## Mus musculus Cmtm8, CKLF-like MARVEL transmembrane domain-containing protein 8

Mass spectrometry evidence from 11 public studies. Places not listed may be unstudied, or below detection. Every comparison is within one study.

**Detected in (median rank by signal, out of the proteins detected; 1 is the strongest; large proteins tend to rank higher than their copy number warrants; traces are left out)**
• liver endothelial cells; #2400 of 4100 (1 study)
• liver; #3600 of 6200 (8 studies, middle half 3200 to 3700)
• lung; #5600 of 8800 (2 studies, 5000 to 6200)